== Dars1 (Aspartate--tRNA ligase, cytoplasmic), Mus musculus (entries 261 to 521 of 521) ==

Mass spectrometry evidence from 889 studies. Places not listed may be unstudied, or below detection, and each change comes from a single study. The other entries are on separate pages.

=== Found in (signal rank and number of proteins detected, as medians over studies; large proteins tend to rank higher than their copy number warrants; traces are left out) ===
• alveolar macrophages | #720 of 4000 (1 study)
• kidney (Mus musculus with Mouse kidney parvovirus) | #520 of 2100 (1 study)
• cornea (Mus musculus with Homo sapiens) | #330 of 830 (1 study)
• cultured hippocampal neurons | #760 of 4400 (1 study)
• astrocytes | #960 of 6800 (2 studies, 700 to 1200)
• left ventricle | #800 of 4700 (6 studies, 520 to 870)
• granulosa cells | #660 of 3200 (1 study)
• heart | #720 of 3700 (32 studies, middle half 520 to 850)
• spinal cord | #680 of 3300 (5 studies, 560 to 1100)
• macrophages | #880 of 5500 (2 studies, 650 to 1100)
• blood basophils | #730 of 3700 (1 study)
• EpH4 cells | #510 of 1800 (1 study)
• back skin | #730 of 3600 (1 study)
• abscess interface (Mus musculus with Staphylococcus aureus) | #580 of 2200 (1 study)
• colon crypt stem cells | #500 of 1600 (1 study)
• ileum | #500 of 1600 (3 studies, 310 to 700)
• bone marrow-derived dendritic cells | #670 of 2900 (2 studies, 450 to 890)
• epididymal white adipose tissue | #850 of 4600 (4 studies, 330 to 1100)
• dentate gyrus granule cell layer | #770 of 3700 (1 study)
• intestine | #980 of 6000 (4 studies, 310 to 1300)
• small intestine | #980 of 6000 (2 studies, 710 to 1300)
• late 2-cell embryo | #920 of 5200 (2 studies, 690 to 1100)
• saliva | #680 of 2700 (1 study)
• muscle-tendon junction | #770 of 3400 (1 study)
• aorta | #790 of 3600 (5 studies, 340 to 1100)
• colon tuft cells | #380 of 830 (1 study)
• medial prefrontal cortex | #670 of 2400 (1 study)
• hypothalamus | #860 of 3900 (9 studies, middle half 720 to 870)
• MII oocytes | #990 of 5200 (3 studies, 940 to 1100)
• colonic mucus | #540 of 1500 (1 study)
• tendon | #840 of 3600 (1 study)
• aortic arch | #620 of 1900 (2 studies, 530 to 710)
• flexor digitorum brevis muscle | #580 of 1700 (1 study)
• late 1-cell embryo | #1100 of 5200 (2 studies, 780 to 1300)
• colon enterocytes | #560 of 1500 (1 study)
• bone marrow-derived macrophages (Mus musculus with Mycobacterium avium) | #680 of 2100 (1 study)
• cortical GFP-negative cells | #920 of 3900 (2 studies, 760 to 1100)
• kidney abscess (Mus musculus with Staphylococcus aureus) | #670 of 2100 (1 study)
• primary hepatocytes | #1000 of 4900 (2 studies, 390 to 1700)
• glomerulus | #960 of 4200 (5 studies, 530 to 2900)
• colon absorptive progenitor cells | #600 of 1600 (1 study)
• blood plasma | #620 of 1700 (2 studies, 500 to 740)
• trachea | #540 of 1300 (1 study)
• nucleus accumbens | #630 of 1700 (4 studies, 600 to 720)
• cerebrospinal fluid | #810 of 2800 (1 study)
• small intestine epithelium | #1000 of 4200 (2 studies, 760 to 1200)
• 3T3-L1 adipocytes | #840 of 3000 (1 study)
• 8-cell embryo | #760 of 2400 (3 studies, 680 to 860)
• colon secretory progenitor cells | #520 of 1100 (1 study)
• oocytes | #930 of 3600 (5 studies, 180 to 1200)
• frontal cortex | #1000 of 4200 (3 studies, 970 to 1100)
• full-grown oocytes | #880 of 3200 (2 studies, 790 to 970)
• morula | #770 of 2400 (4 studies, 560 to 1300)
• 4-cell embryo | #720 of 2000 (3 studies, 600 to 1000)
• ear dermis | #720 of 2000 (1 study)
• intestinal epithelial cells | #1400 of 7300 (1 study)
• 2-cell embryo | #780 of 2200 (1 study)
• heart infarct border zone | #900 of 2900 (1 study)
• cortex | #970 of 3400 (4 studies, 760 to 2700)
• mast cells | #1400 of 6600 (1 study)
• olfactory bulb | #1000 of 3600 (3 studies, 540 to 1200)
• lacrimal gland | #660 of 1500 (1 study)
• bone marrow-derived dendritic cells (Mus musculus with Murine coronavirus) | #870 of 2600 (1 study)
• RIL-175 cells | #760 of 1900 (1 study)
• ileum (Mus musculus with Schistosoma mansoni) | #570 of 1100 (1 study)
• back skin dermis | #770 of 1900 (1 study)
• cortical projection neurons | #680 of 1400 (1 study)
• ventral mesencephalon | #700 of 1500 (1 study)
• brain endothelial cells | #1200 of 4300 (5 studies, 640 to 1400)
• medial forebrain bundle | #720 of 1500 (1 study)
• caudate putamen | #710 of 1500 (1 study)
• kidney cortex | #810 of 1700 (2 studies, 750 to 870)
• oocytes and preimplantation embryos | #1000 of 2600 (1 study)
• 1-cell embryo | #1000 of 2500 (1 study)
• cone photoreceptors | #680 of 1100 (1 study)
• tear fluid | #770 of 1300 (2 studies, 740 to 790)
• motor cortex | #980 of 2100 (1 study)
• cochlea | #820 of 1300 (1 study)
• liver-recruited macrophages | #1600 of 4600 (1 study)
• aortic root | #1200 of 2400 (1 study)
• cerebral microvessels | #1200 of 2300 (1 study)
• dentate gyrus | #1600 of 3800 (2 studies, 1000 to 2300)
• renal proximal tubule cells | #1300 of 2000 (1 study)
• intestinal crypts | #1700 of 3800 (2 studies, 1200 to 2300)
• cecal submucosal edema | #1300 of 2100 (1 study)
• hippocampal graft (Homo sapiens with Mus musculus) | #3000 of 7600 (1 study)
• mammary xenograft tumor (Homo sapiens with Mus musculus) | #3800 of 8100 (1 study)

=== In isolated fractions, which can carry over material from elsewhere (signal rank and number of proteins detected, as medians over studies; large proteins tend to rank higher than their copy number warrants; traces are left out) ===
• primary myoblasts, cytoplasm | #110 of 3800 (1 study)
• J774 macrophages, light membranes | #110 of 3100 (1 study)
• skeletal muscle, cytosol | #81 of 1500 (1 study)
• pancreas, soluble fraction | #130 of 4000 (1 study)
• gastrocnemius muscle, soluble fraction | #140 of 4300 (1 study)
• neocortex, 80S ribosomes | #110 of 2200 (1 study)
• testis, 80S ribosomes | #92 of 1400 (1 study)
• cortical neurons, membranes | #130 of 1900 (1 study)
• bone marrow neutrophils, neutrophil extracellular traps | #210 of 4600 (1 study)
• bone marrow, cytoplasm | #260 of 7300 (1 study)
• cancer-associated fibroblasts, culture medium | #190 of 3400 (1 study)
• embryonic stem cells, ribosome-associated proteins | #94 of 730 (1 study)
• liver, post-nuclear supernatant | #220 of 3800 (1 study)
• embryonic stem cells, ribosome pellet | #99 of 730 (1 study)
• small intestinal epithelial cells, cytosol | #260 of 4900 (1 study)
• neocortex, polysomes | #170 of 2000 (1 study)
• hepatic stellate cells, cytosol | #220 of 3100 (1 study)
• retina photoreceptor segments, photoreceptor segments | #220 of 3000 (1 study)
• heart left ventricle, soluble fraction | #250 of 3800 (1 study)
• embryonic stem cells, cytosol | #240 of 3300 (1 study)
• bone marrow neutrophils, neutrophil extracellular traps (Mus musculus with SFTS virus) | #280 of 4200 (1 study)
• Engelbreth-Holm-Swarm sarcoma, extracellular matrix | #180 of 1600 (1 study)
• C2C12 cells, cytoplasm | #380 of 6900 (1 study)
• dermal microvascular endothelial cells, extracellular vesicles | #260 of 3300 (1 study)
• mesothelial cells, cytosol | #300 of 4200 (1 study)
• liver, cytoplasm | #380 of 6600 (1 study)
• astrocytes, culture medium | #270 of 3400 (1 study)
• MH-S cells, extracellular vesicles | #310 of 4300 (1 study)
• SCLC cells, extracellular vesicles | #230 of 2300 (1 study)
• liver, extracellular matrix | #260 of 2800 (1 study)
• brain endothelial cells, extracellular vesicles | #370 of 4900 (1 study)
• hippocampus, cytosol | #480 of 7800 (1 study)
• bone marrow c-Kit+ cells, culture medium | #180 of 1000 (1 study)
• TKE2 cells, extracellular vesicles | #190 of 1200 (1 study)
• frontal cortex, synaptosomes | #330 of 3000 (1 study)
• stem cells, chromatin | #400 of 4300 (1 study)
• cerebral cortex, cytosol | #560 of 8200 (1 study)
• macrophages, ribosomes | #250 of 1400 (1 study)
• lung, extracellular vesicles | #400 of 3600 (1 study)
• embryonic fibroblasts, membranes | #410 of 3700 (1 study)
• spleen, integral membranes | #320 of 2200 (1 study)
• retina, membranes | #460 of 4200 (1 study)
• embryonic fibroblasts, cytoplasm | #320 of 2000 (1 study)
• embryonic fibroblasts, chromatin gradient fraction 2 | #320 of 1900 (1 study)
• T-cell blasts, T-cell immunological synaptosomes | #430 of 3300 (1 study)
• liver, nuclear extract | #610 of 6500 (1 study)
• MIN6 cells, extracellular vesicles | #250 of 1100 (1 study)
• embryonic stem cells, mitotic chromosomes | #430 of 3100 (1 study)
• small intestine, extracellular vesicles | #240 of 900 (1 study)
• induced regulatory T cells, cell surface | #380 of 2400 (1 study)
• epiblast stem cells, chromatin | #520 of 4000 (1 study)
• splenic dendritic cells, intracellular compartment | #310 of 1500 (1 study)
• leptotene/zygotene spermatocytes, chromatin | #340 of 1700 (1 study)
• liver, extracellular vesicles | #310 of 1400 (1 study)
• lung, nuclear extract | #720 of 7400 (1 study)
• T-cell blasts, exosomes | #470 of 3100 (1 study)
• cerebral cortex, synaptoneurosomes | #790 of 8600 (1 study)
• E0771 LM2 cells, plasma membrane | #500 of 3300 (1 study)
• C2C12 myotubes, culture medium | #300 of 1200 (1 study)
• GT1-7 cells, light organelle pellet | #520 of 3500 (1 study)
• heart, decellularized extracellular matrix | #460 of 2600 (1 study)
• mesothelial cells, membranes | #700 of 6000 (1 study)
• hepatocytes, culture medium | #340 of 1400 (1 study)
• embryonic stem cells, nuclear extract | #480 of 2700 (1 study)
• bone marrow, membranes | #870 of 8500 (1 study)
• pancreatic cancer cells, culture medium | #500 of 2800 (1 study)
• cortical neuron soma, soma | #720 of 5800 (1 study)
• blood plasma, extracellular vesicles | #370 of 1500 (1 study)
• intestinal organoids, mitochondria | #500 of 2700 (1 study)
• heart, membranes | #590 of 3800 (2 studies, 570 to 610)
• skeletal muscle, soluble fraction | #540 of 3100 (1 study)
• brain microvessels, microvascular fragments | #940 of 9100 (1 study)
• cerebral cortex, synaptosomes | #790 of 6400 (2 studies, 570 to 1000)
• hippocampus, synaptosomes | #790 of 6400 (2 studies, 580 to 1000)
• cerebral cortex, synaptic fraction | #410 of 1700 (1 study)
• liver, membranes | #590 of 3500 (1 study)
• cortical cultures, culture medium | #500 of 2500 (1 study)
• 8661 pancreatic cancer cells, culture medium | #540 of 2600 (1 study)
• kidney, nuclear extract | #920 of 7200 (1 study)
• small intestinal epithelial cells, membranes | #880 of 6400 (1 study)
• cortical cultures, culture medium (Mus musculus with Human alphaherpesvirus 1) | #570 of 2600 (1 study)
• reprogrammed hepatocytes, culture medium | #460 of 1700 (1 study)
• spinal cord, insoluble fraction | #700 of 3800 (1 study)
• brain endothelial cells, culture medium | #520 of 2000 (1 study)
• brown adipose tissue, mitochondria | #780 of 4300 (1 study)
• GT1-7 cells, mitochondria | #700 of 3400 (1 study)
• 9091 pancreatic cancer cells, culture medium | #660 of 2700 (1 study)
• brain, nucleus | #720 of 3100 (1 study)
• early differentiated embryonic stem cells, chromatin | #860 of 4200 (1 study)
• gonadal white adipocytes, culture medium | #1100 of 6900 (1 study)
• brain, membranes | #880 of 4300 (2 studies, 870 to 890)
• tail tendon, soluble fraction | #680 of 2600 (1 study)
• cerebellum, synaptic membranes | #760 of 3000 (1 study)
• hepatic stellate cells, membranes | #870 of 3900 (1 study)
• retina outer nuclear layer, outer nuclear layer | #790 of 3200 (1 study)
• brain, pericentric heterochromatin | #770 of 2800 (1 study)
• embryonic stem cells, nucleus | #1100 of 5400 (2 studies, 390 to 1700)
• hippocampus, synaptic membranes | #780 of 2900 (1 study)
• iKras PDAC cells, OOPS organic phase | #760 of 2600 (1 study)
• C2C12 cells, nucleus | #1100 of 5800 (1 study)
• embryonic stem cells, chromatin | #1200 of 6100 (2 studies, 1100 to 1300)
• primary hepatocytes, culture medium | #830 of 2900 (1 study)
• striatum, synaptosomes | #1500 of 7800 (1 study)
• pluripotent stem cells, chromatin | #1400 of 5600 (1 study)
• brain and spinal cord, myelin | #1300 of 4400 (1 study)
• inferior colliculus, synaptosome-enriched P2 fraction | #1400 of 4700 (1 study)

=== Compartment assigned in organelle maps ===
• cytosol | RAW264.7 cells
• cytoplasm | liver

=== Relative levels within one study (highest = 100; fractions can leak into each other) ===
• blastocyst 100, morula 35, 2-cell embryo 5, germinal vesicle oocytes 4, down to 1-cell embryo 2
• spleen 100, cerebellum 45, skeletal muscle 43, lung 43, down to telencephalon 29
• liver 100, kidney 56, brain 49
• thymus 100, spleen 65, lung 29, kidney 21
• blastocyst 100, morula 81, 8-cell embryo 77, late 2-cell embryo 59, down to late 1-cell embryo 44
• BV-2 cells 100, cultured microglia 73, microglia 39
• liver 100, kidney 64, brain 52
• bone marrow 100, spleen 71, liver 64, skeletal muscle 47, down to heart 35
• dorsal root ganglion 100, sciatic nerve 41, paw skin 39, dorsal spinal cord 37
• fractions of neural stem cells: cytosol 100, whole 53, nucleus 17
• fractions of 4T1 cells: large extracellular vesicles 100, small extracellular vesicles 83, 2800 g pellet 75, blebbisomes 43, down to motile vesicles 4

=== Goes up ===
• trametinib plus nintedanib (3 days) vs untreated — secreted proteins in concentrated culture supernatant of mouse 9091 pancreatic cancer cells — 1.7x (n=3)
• activated vs naive — primary B cells from mouse lymph nodes — 2.1x (n=3)
• TLR9 ligand added vs none, in wild-type B cells stimulated with anti-IgM and anti-CD40 — splenic CD23+ B cells from mice, purified and stimulated in vitro — 1.5x (n=4)
• TLR9 ligand added vs none, in Rock1 knockout B cells stimulated with anti-IgM and anti-CD40 — splenic CD23+ B cells from mice, purified and stimulated in vitro — 1.6x (n=4)
• anti-IgM (40 h) vs naive — B cells purified from lymph nodes of adult C57BL/6 mice — 1.5x (n=3)
• anti-IgM + anti-CD40 (40 h) vs naive — B cells purified from lymph nodes of adult C57BL/6 mice — 1.7x (n=3)
• anti-IgM + anti-CD40 + IL-4 (40 h) vs naive — B cells purified from lymph nodes of adult C57BL/6 mice — 2x (n=3)
• anti-IgM + IL-4 (40 h) vs naive — B cells purified from lymph nodes of adult C57BL/6 mice — 1.6x (n=3)
• blastocyst vs full-grown oocyte — blastocysts from C57BL/6J female x PWK/PhJ male mice, cultured in vitro from 8-cell embryos vs full-grown oocytes of C57BL/6J female mice — 2.2x (n=2)
• HFpEF model (high-fat diet plus angiotensin II, vehicle) vs sham control on chow — blood plasma of aged female C57BL/6J mice — 1.8x (n=6)
• 5 days after Trypanosoma brucei brucei infection vs before infection, in haptoglobin-knockout mice — blood plasma of haptoglobin-knockout mice — 2x (n=4)
• day 3 vs day 0 of reprogramming, CYLD-deficient — mouse embryonic fibroblasts and early iPSC colonies during reprogramming with Yamanaka factors — 1.7x (n=3)
• 2i + LIF medium vs serum + LIF medium — chromatin purified by SPACE from 46C mouse embryonic stem cells — 2.7x (n=2)
• NRF1 knockout vs control — liver of adult C57BL/6 mice — 1.7x (n=12)
• 4F mini-oocytes (day 21) vs in vivo fully grown oocytes — oocyte-like cells (mini-oocytes) induced in culture from mouse embryonic stem cells vs fully grown oocytes collected from ovaries of mice — 1.7x (n=3)
• 8F mini-oocytes (day 21) vs in vivo fully grown oocytes — oocyte-like cells (mini-oocytes) induced in culture from mouse embryonic stem cells vs fully grown oocytes collected from ovaries of mice — 2.1x (n=3)
• monocytic MDSC vs TAM — purified monocytic myeloid-derived suppressor cells differentiated ex vivo from bone marrow of C57BL/6 mice vs ex vivo differentiated bone marrow-derived myeloid cells of C57BL/6 mice cultured in B16F0-MCSF conditioned medium — 2.5x (n=3)
• morula vs 8-cell embryo — mouse oocytes and pre-implantation embryos, zona pellucida removed — 9.6x (n=2)
• cycloheximide vs control — mouse NIH/3T3 fibroblasts — 1.6x (n=4)
• corneal abrasion (18 h) vs basal, in Pax6+/+ mice — tears of adult female mice — 1.5x (n=5)
• corneal abrasion (18 h) vs basal, in Pax6+/+ mice — tears of adult male mice — 1.6x (n=5)
• corneal abrasion (18 h) vs basal, in Pax6+/- mutant mice — tears of adult male mice — 1.7x (n=5)

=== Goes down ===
• low-quality vs standard-quality feeder layer, medium at 16 h — conditioned medium of lethally irradiated mouse 3T3-J2 fibroblast feeder cells — 2x (n=3)
• adenine-induced chronic kidney disease vs control diet, both vehicle-treated — blood serum of adult male C57BL/6JCrl mice — 1.5x (n=5)
• M1 polarisation vs M0, wild-type macrophages — conditioned medium (secretome) of cultured wild-type mouse bone marrow-derived macrophages — 1.6x (n=4)
• 8 weeks high-fat diet vs 8 weeks regular chow — epididymal visceral white adipose tissue of mice — 3.5x (n=5)
• 4 weeks high-fat diet then 4 weeks chow vs 8 weeks regular chow — epididymal visceral white adipose tissue of mice — 1.8x (n=5)
• COX10 knockout vs wild type — gastrocnemius muscle of adult male mice — 1.8x (n=3)
• LPS (6 h) vs untreated, in MARCKS knockout cells — immortalized mouse macrophages with CRISPR MARCKS knockout — 1.6x (n=3)
• postnatal day 5 vs day 2 — oocytes isolated from mouse ovaries — 1.6x (n=6)
• postnatal day 15 vs day 10 — oocytes isolated from mouse ovaries — 1.5x (n=6)
• DMXAA (4 h) vs DMSO — serum-free conditioned medium of mouse RAW264.7 macrophage cells — 3.3x (n=3)
• CAG-TFAM overexpression vs control — skeletal muscle of C57BL/6N mice — 2.1x (n=4)
• old vs young — back skin of mice — 1.3x (n=4)

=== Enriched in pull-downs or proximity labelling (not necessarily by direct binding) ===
• KLF5 antibody pull-down vs IgG control — anti-KLF5 and control IgG immunoprecipitations from mouse E14 embryonic stem cells — 5.7x (n=3)
• Biotin-pd7SK pull-down vs scrambled Biotin-scr control — streptavidin pull-downs with biotinylated RNA oligonucleotides from lysate of mouse NSC-34 cells — 210x (n=3)
• B2 SINE 5' fragment RNA pull-down vs biotin-only pull-down — sciatic nerve axoplasm of mice, pulled down with biotinylated RNA — 4.7x (n=3)
• B2 SINE 3' fragment RNA pull-down vs biotin-only pull-down — sciatic nerve axoplasm of mice, pulled down with biotinylated RNA — 3.6x (n=3)

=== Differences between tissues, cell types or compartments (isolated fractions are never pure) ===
• MoVes vs small EVs — extracellular vesicles from mouse 4T1 breast cancer cells — 18x lower (n=3)
• MoVes vs large EVs — extracellular vesicles from mouse 4T1 breast cancer cells — 29x lower (n=3)
• brain capillary fraction vs whole brain lysate — Mus musculus — 1.9x lower (n=4)
• dorsal spinal cord vs dorsal root ganglia — Mus musculus — 2.6x lower (n=6)
• kidney vs liver, ZT4 — Mus musculus nuclear extract — 1.6x lower (n=3)
• kidney vs liver, ZT7 — Mus musculus nuclear extract — 1.9x lower (n=3)
• liver vs brain — Mus musculus — 2x higher (n=2)
• liver vs brain — Mus musculus — 1.9x higher (n=2)
• lung vs liver, ZT7 — Mus musculus nuclear extract — 2x lower (n=3)
• nucleus vs whole cell input — mouse neural stem cells — 3x lower (n=4)
• nucleus vs cytosol — mouse neural stem cells — 5.6x lower (n=4)
• podocytes vs endothelial cells — Mus musculus — 1.6x higher (n=5)
• outer nuclear layer vs photoreceptor segments, in control mice — Mus musculus — 5.5x lower (n=6)
• TIS vs parental cell lysate — Mus musculus T-cell blasts — 1.8x lower (n=3)
• TIS vs parental cell lysate — Mus musculus T-cell blasts — 1.6x lower (n=3)
• telencephalon vs cerebellum — Mus musculus — 1.6x lower (n=4)

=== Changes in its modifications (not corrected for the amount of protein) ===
• S249 phosphorylation (Q922B2): ruxolitinib and EPO vs EPO alone, wild-type JAK2 — mouse Ba/F3 pro-B cells expressing JAK2 — 1.7x lower (n=4)